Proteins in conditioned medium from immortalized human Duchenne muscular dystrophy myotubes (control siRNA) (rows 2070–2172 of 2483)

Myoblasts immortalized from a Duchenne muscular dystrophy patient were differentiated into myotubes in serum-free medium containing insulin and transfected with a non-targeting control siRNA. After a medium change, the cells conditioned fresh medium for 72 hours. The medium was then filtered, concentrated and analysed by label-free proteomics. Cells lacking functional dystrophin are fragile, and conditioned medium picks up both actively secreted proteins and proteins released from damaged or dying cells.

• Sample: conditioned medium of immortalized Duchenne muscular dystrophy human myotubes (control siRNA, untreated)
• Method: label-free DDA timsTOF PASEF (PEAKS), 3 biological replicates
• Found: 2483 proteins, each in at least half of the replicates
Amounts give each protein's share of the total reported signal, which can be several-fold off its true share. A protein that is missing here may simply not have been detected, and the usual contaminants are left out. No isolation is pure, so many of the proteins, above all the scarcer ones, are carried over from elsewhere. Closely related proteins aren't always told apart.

{"Rank": 2070, "Gene": "SELENOF", "Protein": "Selenoprotein F", "Amount (ppm)": 4.5, "Found in": "3/3", "Usual location": "endoplasmic reticulum"}
{"Rank": 2071, "Gene": "AKT1", "Protein": "RAC-alpha serine/threonine-protein kinase", "Amount (ppm)": 4.5, "Found in": "2/3", "Usual location": "cytoplasm and nucleus"}
{"Rank": 2072, "Gene": "SEPTIN5", "Protein": "Septin-5", "Amount (ppm)": 4.5, "Found in": "2/3", "Usual location": "cytoplasm and cytoskeleton"}
{"Rank": 2073, "Gene": "PSPC1", "Protein": "Paraspeckle component 1", "Amount (ppm)": 4.5, "Found in": "3/3", "Usual location": "nucleus and nucleolus"}
{"Rank": 2074, "Gene": "ATP1A2", "Protein": "Sodium/potassium-transporting ATPase subunit alpha-2", "Amount (ppm)": 4.4, "Found in": "3/3", "Usual location": "membrane and cell membrane"}
{"Rank": 2075, "Gene": "NAA20", "Protein": "N-alpha-acetyltransferase 20", "Amount (ppm)": 4.4, "Found in": "3/3", "Usual location": "cytoplasm and nucleus"}
{"Rank": 2076, "Gene": "HLA-H", "Protein": "Putative HLA class I histocompatibility antigen, alpha chain H", "Amount (ppm)": 4.4, "Found in": "3/3", "Usual location": "cell membrane"}
{"Rank": 2077, "Gene": "RPS15", "Protein": "Small ribosomal subunit protein uS19", "Amount (ppm)": 4.4, "Found in": "2/3", "Usual location": "cytoplasm"}
{"Rank": 2078, "Gene": "TMED10", "Protein": "Transmembrane emp24 domain-containing protein 10", "Amount (ppm)": 4.4, "Found in": "3/3", "Usual location": "endoplasmic reticulum and Golgi"}
{"Rank": 2079, "Gene": "RHOB", "Protein": "Rho-related GTP-binding protein RhoB", "Amount (ppm)": 4.4, "Found in": "3/3", "Usual location": "late endosome membrane and cell membrane"}
{"Rank": 2080, "Gene": "EIF4G3", "Protein": "Eukaryotic translation initiation factor 4 gamma 3", "Amount (ppm)": 4.4, "Found in": "3/3", "Usual location": ""}
{"Rank": 2081, "Gene": "CKAP5", "Protein": "Cytoskeleton-associated protein 5", "Amount (ppm)": 4.4, "Found in": "2/3", "Usual location": "cytoplasm and cytoskeleton"}
{"Rank": 2082, "Gene": "RNF14", "Protein": "E3 ubiquitin-protein ligase RNF14", "Amount (ppm)": 4.4, "Found in": "3/3", "Usual location": "cytoplasm and nucleus"}
{"Rank": 2083, "Gene": "PCDHB2", "Protein": "Protocadherin beta-2", "Amount (ppm)": 4.3, "Found in": "2/3", "Usual location": "cell membrane"}
{"Rank": 2084, "Gene": "CRLF3", "Protein": "Cytokine receptor-like factor 3", "Amount (ppm)": 4.3, "Found in": "2/3", "Usual location": "cytoplasm"}
{"Rank": 2085, "Gene": "UCK2", "Protein": "Uridine-cytidine kinase 2", "Amount (ppm)": 4.3, "Found in": "2/3", "Usual location": ""}
{"Rank": 2086, "Gene": "GIT2", "Protein": "ARF GTPase-activating protein GIT2", "Amount (ppm)": 4.2, "Found in": "2/3", "Usual location": ""}
{"Rank": 2087, "Gene": "FBXO30", "Protein": "F-box only protein 30", "Amount (ppm)": 4.2, "Found in": "3/3", "Usual location": ""}
{"Rank": 2088, "Gene": "NEDD4", "Protein": "E3 ubiquitin-protein ligase NEDD4", "Amount (ppm)": 4.2, "Found in": "3/3", "Usual location": "cytoplasm and nucleus"}
{"Rank": 2089, "Gene": "THTPA", "Protein": "Thiamine-triphosphatase", "Amount (ppm)": 4.1, "Found in": "3/3", "Usual location": "cytoplasm"}
{"Rank": 2090, "Gene": "HLA-E", "Protein": "HLA class I histocompatibility antigen, alpha chain E", "Amount (ppm)": 4.1, "Found in": "2/3", "Usual location": "cell membrane and Golgi"}
{"Rank": 2091, "Gene": "ECHDC1", "Protein": "Ethylmalonyl-CoA decarboxylase", "Amount (ppm)": 4.1, "Found in": "2/3", "Usual location": "cytoplasm and cytosol"}
{"Rank": 2092, "Gene": "RP2", "Protein": "Protein XRP2", "Amount (ppm)": 4.1, "Found in": "3/3", "Usual location": "cell membrane and cell projection"}
{"Rank": 2093, "Gene": "DTYMK", "Protein": "Thymidylate kinase", "Amount (ppm)": 4.1, "Found in": "2/3", "Usual location": ""}
{"Rank": 2094, "Gene": "KGD4", "Protein": "Alpha-ketoglutarate dehydrogenase component 4", "Amount (ppm)": 4.1, "Found in": "3/3", "Usual location": "mitochondrion"}
{"Rank": 2095, "Gene": "HCFC1", "Protein": "Host cell factor 1", "Amount (ppm)": 4.1, "Found in": "2/3", "Usual location": "cytoplasm and nucleus"}
{"Rank": 2096, "Gene": "NUDCD2", "Protein": "NudC domain-containing protein 2", "Amount (ppm)": 4.1, "Found in": "3/3", "Usual location": "chromosome and centromere"}
{"Rank": 2097, "Gene": "LPXN", "Protein": "Leupaxin", "Amount (ppm)": 4, "Found in": "3/3", "Usual location": "cytoplasm and cell junction"}
{"Rank": 2098, "Gene": "EPB41L2", "Protein": "Band 4.1-like protein 2", "Amount (ppm)": 4, "Found in": "3/3", "Usual location": "cytoplasm and cytoskeleton"}
{"Rank": 2099, "Gene": "ADD3", "Protein": "Gamma-adducin", "Amount (ppm)": 4, "Found in": "2/3", "Usual location": "cytoplasm and cytoskeleton"}
{"Rank": 2100, "Gene": "RPL36", "Protein": "Large ribosomal subunit protein eL36", "Amount (ppm)": 4, "Found in": "2/3", "Usual location": "cytoplasm and cytosol"}
{"Rank": 2101, "Gene": "USP11", "Protein": "Ubiquitin carboxyl-terminal hydrolase 11", "Amount (ppm)": 4, "Found in": "3/3", "Usual location": "nucleus and cytoplasm"}
{"Rank": 2102, "Gene": "LANCL1", "Protein": "Glutathione S-transferase LANCL1", "Amount (ppm)": 4, "Found in": "3/3", "Usual location": "cytoplasm and cell membrane"}
{"Rank": 2103, "Gene": "TUBB4A", "Protein": "Tubulin beta-4A chain", "Amount (ppm)": 4, "Found in": "3/3", "Usual location": "cytoplasm and cytoskeleton"}
{"Rank": 2104, "Gene": "GBP2", "Protein": "Guanylate-binding protein 2", "Amount (ppm)": 4, "Found in": "3/3", "Usual location": "cytoplasmic vesicle membrane and Golgi"}
{"Rank": 2105, "Gene": "PEF1", "Protein": "Peflin", "Amount (ppm)": 3.9, "Found in": "3/3", "Usual location": "cytoplasm and endoplasmic reticulum"}
{"Rank": 2106, "Gene": "CELF1", "Protein": "CUGBP Elav-like family member 1", "Amount (ppm)": 3.9, "Found in": "2/3", "Usual location": "nucleus and cytoplasm"}
{"Rank": 2107, "Gene": "AP3B1", "Protein": "AP-3 complex subunit beta-1", "Amount (ppm)": 3.9, "Found in": "3/3", "Usual location": "cytoplasmic vesicle and clathrin-coated vesicle membrane"}
{"Rank": 2108, "Gene": "RALY", "Protein": "RNA-binding protein Raly", "Amount (ppm)": 3.9, "Found in": "3/3", "Usual location": "nucleus"}
{"Rank": 2109, "Gene": "DBNDD1", "Protein": "Dysbindin domain-containing protein 1", "Amount (ppm)": 3.9, "Found in": "3/3", "Usual location": ""}
{"Rank": 2110, "Gene": "SF3B6", "Protein": "Splicing factor 3B subunit 6", "Amount (ppm)": 3.9, "Found in": "2/3", "Usual location": "nucleus"}
{"Rank": 2111, "Gene": "GTF2I", "Protein": "General transcription factor II-I", "Amount (ppm)": 3.9, "Found in": "2/3", "Usual location": "cytoplasm and nucleus"}
{"Rank": 2112, "Gene": "CPSF7", "Protein": "Cleavage and polyadenylation specificity factor subunit 7", "Amount (ppm)": 3.9, "Found in": "2/3", "Usual location": "nucleus and cytoplasm"}
{"Rank": 2113, "Gene": "MAVS", "Protein": "Mitochondrial antiviral-signaling protein", "Amount (ppm)": 3.9, "Found in": "3/3", "Usual location": "mitochondrion and peroxisome"}
{"Rank": 2114, "Gene": "VSIR", "Protein": "V-type immunoglobulin domain-containing suppressor of T-cell activation", "Amount (ppm)": 3.9, "Found in": "3/3", "Usual location": "cell membrane"}
{"Rank": 2115, "Gene": "EHBP1", "Protein": "EH domain-binding protein 1", "Amount (ppm)": 3.8, "Found in": "3/3", "Usual location": "cytoplasm and membrane"}
{"Rank": 2116, "Gene": "TBC1D22A", "Protein": "TBC1 domain family member 22A", "Amount (ppm)": 3.8, "Found in": "3/3", "Usual location": ""}
{"Rank": 2117, "Gene": "FURIN", "Protein": "Furin", "Amount (ppm)": 3.8, "Found in": "3/3", "Usual location": "Golgi and cell membrane"}
{"Rank": 2118, "Gene": "IL11", "Protein": "Interleukin-11", "Amount (ppm)": 3.8, "Found in": "3/3", "Usual location": "secreted"}
{"Rank": 2119, "Gene": "TGFB1I1", "Protein": "Transforming growth factor beta-1-induced transcript 1 protein", "Amount (ppm)": 3.8, "Found in": "2/3", "Usual location": "cell junction and focal adhesion"}
{"Rank": 2120, "Gene": "TRIAP1", "Protein": "TP53-regulated inhibitor of apoptosis 1", "Amount (ppm)": 3.8, "Found in": "3/3", "Usual location": "mitochondrion"}
{"Rank": 2121, "Gene": "NUP93", "Protein": "Nuclear pore complex protein Nup93", "Amount (ppm)": 3.8, "Found in": "2/3", "Usual location": "nucleus and nuclear pore complex"}
{"Rank": 2122, "Gene": "PTK2", "Protein": "Focal adhesion kinase 1", "Amount (ppm)": 3.7, "Found in": "3/3", "Usual location": "cell junction and focal adhesion"}
{"Rank": 2123, "Gene": "PPM1A", "Protein": "Protein phosphatase 1A", "Amount (ppm)": 3.7, "Found in": "2/3", "Usual location": "nucleus and cytoplasm"}
{"Rank": 2124, "Gene": "PPIF", "Protein": "Peptidyl-prolyl cis-trans isomerase F, mitochondrial", "Amount (ppm)": 3.7, "Found in": "3/3", "Usual location": "mitochondrion"}
{"Rank": 2125, "Gene": "LARP1B", "Protein": "La-related protein 1B", "Amount (ppm)": 3.7, "Found in": "3/3", "Usual location": ""}
{"Rank": 2126, "Gene": "PCOLCE", "Protein": "Procollagen C-endopeptidase enhancer 1", "Amount (ppm)": 3.7, "Found in": "3/3", "Usual location": "secreted"}
{"Rank": 2127, "Gene": "RECK", "Protein": "Reversion-inducing cysteine-rich protein with Kazal motifs", "Amount (ppm)": 3.7, "Found in": "3/3", "Usual location": "cell membrane"}
{"Rank": 2128, "Gene": "LYPLA2", "Protein": "Acyl-protein thioesterase 2", "Amount (ppm)": 3.7, "Found in": "3/3", "Usual location": "cytoplasm"}
{"Rank": 2129, "Gene": "ZFPL1", "Protein": "Zinc finger protein-like 1", "Amount (ppm)": 3.7, "Found in": "2/3", "Usual location": "Golgi"}
{"Rank": 2130, "Gene": "SMNDC1", "Protein": "Survival of motor neuron-related-splicing factor 30", "Amount (ppm)": 3.7, "Found in": "3/3", "Usual location": "nucleus and cajal body"}
{"Rank": 2131, "Gene": "OGA", "Protein": "Protein O-GlcNAcase", "Amount (ppm)": 3.7, "Found in": "2/3", "Usual location": "nucleus and cytoplasm"}
{"Rank": 2132, "Gene": "FAHD2A", "Protein": "Oxaloacetate tautomerase FAHD2A, mitochondrial", "Amount (ppm)": 3.7, "Found in": "3/3", "Usual location": "mitochondrion"}
{"Rank": 2133, "Gene": "DNAJC10", "Protein": "DnaJ homolog subfamily C member 10", "Amount (ppm)": 3.7, "Found in": "3/3", "Usual location": "endoplasmic reticulum"}
{"Rank": 2134, "Gene": "ATXN2", "Protein": "Ataxin-2", "Amount (ppm)": 3.6, "Found in": "3/3", "Usual location": "cytoplasm"}
{"Rank": 2135, "Gene": "THSD1", "Protein": "Thrombospondin type-1 domain-containing protein 1", "Amount (ppm)": 3.6, "Found in": "3/3", "Usual location": "endosome membrane and cell junction"}
{"Rank": 2136, "Gene": "NHERF2", "Protein": "Na(+)/H(+) exchange regulatory cofactor NHE-RF2", "Amount (ppm)": 3.6, "Found in": "2/3", "Usual location": "endomembrane system and nucleus"}
{"Rank": 2137, "Gene": "CRELD1", "Protein": "Protein disulfide isomerase CRELD1", "Amount (ppm)": 3.6, "Found in": "3/3", "Usual location": "membrane"}
{"Rank": 2138, "Gene": "LSM4", "Protein": "U6 snRNA-associated Sm-like protein LSm4", "Amount (ppm)": 3.6, "Found in": "3/3", "Usual location": "nucleus"}
{"Rank": 2139, "Gene": "AP1M2", "Protein": "AP-1 complex subunit mu-2", "Amount (ppm)": 3.6, "Found in": "3/3", "Usual location": "Golgi and cytoplasmic vesicle"}
{"Rank": 2140, "Gene": "CSTF3", "Protein": "Cleavage stimulation factor subunit 3", "Amount (ppm)": 3.6, "Found in": "2/3", "Usual location": "nucleus"}
{"Rank": 2141, "Gene": "RPL37A", "Protein": "Large ribosomal subunit protein eL43", "Amount (ppm)": 3.5, "Found in": "3/3", "Usual location": "cytoplasm"}
{"Rank": 2142, "Gene": "PPID", "Protein": "Peptidyl-prolyl cis-trans isomerase D", "Amount (ppm)": 3.5, "Found in": "3/3", "Usual location": "cytoplasm and nucleus"}
{"Rank": 2143, "Gene": "SGCB", "Protein": "Beta-sarcoglycan", "Amount (ppm)": 3.5, "Found in": "3/3", "Usual location": "cell membrane and sarcolemma"}
{"Rank": 2144, "Gene": "TIA1", "Protein": "Cytotoxic granule associated RNA binding protein TIA1", "Amount (ppm)": 3.5, "Found in": "3/3", "Usual location": "nucleus and cytoplasm"}
{"Rank": 2145, "Gene": "ACO2", "Protein": "Aconitate hydratase, mitochondrial", "Amount (ppm)": 3.5, "Found in": "2/3", "Usual location": "mitochondrion"}
{"Rank": 2146, "Gene": "FBLIM1", "Protein": "Filamin-binding LIM protein 1", "Amount (ppm)": 3.5, "Found in": "2/3", "Usual location": "cell junction and focal adhesion"}
{"Rank": 2147, "Gene": "SGCA", "Protein": "Alpha-sarcoglycan", "Amount (ppm)": 3.4, "Found in": "3/3", "Usual location": "cell membrane and sarcolemma"}
{"Rank": 2148, "Gene": "LZTFL1", "Protein": "Leucine zipper transcription factor-like protein 1", "Amount (ppm)": 3.4, "Found in": "3/3", "Usual location": "cytoplasm"}
{"Rank": 2149, "Gene": "ARHGAP18", "Protein": "Rho GTPase-activating protein 18", "Amount (ppm)": 3.4, "Found in": "2/3", "Usual location": "cytoplasm"}
{"Rank": 2150, "Gene": "LSS", "Protein": "Lanosterol synthase", "Amount (ppm)": 3.4, "Found in": "2/3", "Usual location": "endoplasmic reticulum"}
{"Rank": 2151, "Gene": "RRAGC", "Protein": "Ras-related GTP-binding protein C", "Amount (ppm)": 3.4, "Found in": "3/3", "Usual location": "cytoplasm and nucleus"}
{"Rank": 2152, "Gene": "CYTL1", "Protein": "Cytokine-like protein 1", "Amount (ppm)": 3.4, "Found in": "3/3", "Usual location": "secreted"}
{"Rank": 2153, "Gene": "ACAT1", "Protein": "Acetyl-CoA acetyltransferase, mitochondrial", "Amount (ppm)": 3.4, "Found in": "2/3", "Usual location": "mitochondrion"}
{"Rank": 2154, "Gene": "LYPLA1", "Protein": "Acyl-protein thioesterase 1", "Amount (ppm)": 3.4, "Found in": "2/3", "Usual location": "cytoplasm and cell membrane"}
{"Rank": 2155, "Gene": "DIAPH1", "Protein": "Protein diaphanous homolog 1", "Amount (ppm)": 3.3, "Found in": "2/3", "Usual location": "cell membrane and cell projection"}
{"Rank": 2156, "Gene": "FNTB", "Protein": "Protein farnesyltransferase subunit beta", "Amount (ppm)": 3.3, "Found in": "3/3", "Usual location": ""}
{"Rank": 2157, "Gene": "EOGT", "Protein": "EGF domain-specific O-linked N-acetylglucosamine transferase", "Amount (ppm)": 3.3, "Found in": "3/3", "Usual location": "endoplasmic reticulum"}
{"Rank": 2158, "Gene": "SMPDL3A", "Protein": "Cyclic GMP-AMP phosphodiesterase SMPDL3A", "Amount (ppm)": 3.3, "Found in": "2/3", "Usual location": "secreted"}
{"Rank": 2159, "Gene": "BACC1", "Protein": "BPTF-associated chromatin complex component 1", "Amount (ppm)": 3.3, "Found in": "3/3", "Usual location": "nucleus"}
{"Rank": 2160, "Gene": "MX2", "Protein": "Interferon-induced GTP-binding protein Mx2", "Amount (ppm)": 3.3, "Found in": "2/3", "Usual location": "cytoplasm and nucleus"}
{"Rank": 2161, "Gene": "HSD17B4", "Protein": "Peroxisomal multifunctional enzyme type 2", "Amount (ppm)": 3.3, "Found in": "3/3", "Usual location": "peroxisome"}
{"Rank": 2162, "Gene": "DCX", "Protein": "Neuronal migration protein doublecortin", "Amount (ppm)": 3.3, "Found in": "3/3", "Usual location": "cytoplasm and cell projection"}
{"Rank": 2163, "Gene": "PLRG1", "Protein": "Pleiotropic regulator 1", "Amount (ppm)": 3.3, "Found in": "3/3", "Usual location": "nucleus"}
{"Rank": 2164, "Gene": "PRKAG1", "Protein": "5'-AMP-activated protein kinase subunit gamma-1", "Amount (ppm)": 3.2, "Found in": "2/3", "Usual location": ""}
{"Rank": 2165, "Gene": "PAG1", "Protein": "Phosphoprotein associated with glycosphingolipid-enriched microdomains 1", "Amount (ppm)": 3.2, "Found in": "3/3", "Usual location": "cell membrane"}
{"Rank": 2166, "Gene": "NFU1", "Protein": "NFU1 iron-sulfur cluster scaffold homolog, mitochondrial", "Amount (ppm)": 3.2, "Found in": "3/3", "Usual location": "mitochondrion and cytoplasm"}
{"Rank": 2167, "Gene": "ITSN1", "Protein": "Intersectin-1", "Amount (ppm)": 3.2, "Found in": "2/3", "Usual location": "endomembrane system and synapse"}
{"Rank": 2168, "Gene": "AP1S2", "Protein": "AP-1 complex subunit sigma-2", "Amount (ppm)": 3.2, "Found in": "2/3", "Usual location": "Golgi and cytoplasmic vesicle membrane"}
{"Rank": 2169, "Gene": "CDKN2C", "Protein": "Cyclin-dependent kinase 4 inhibitor C", "Amount (ppm)": 3.2, "Found in": "3/3", "Usual location": ""}
{"Rank": 2170, "Gene": "PODN", "Protein": "Podocan", "Amount (ppm)": 3.2, "Found in": "3/3", "Usual location": "secreted and extracellular space"}
{"Rank": 2171, "Gene": "USP39", "Protein": "Ubiquitin carboxyl-terminal hydrolase 39", "Amount (ppm)": 3.2, "Found in": "2/3", "Usual location": "nucleus"}
{"Rank": 2172, "Gene": "SKIC2", "Protein": "Superkiller complex protein 2", "Amount (ppm)": 3.2, "Found in": "2/3", "Usual location": "nucleus and cytoplasm"}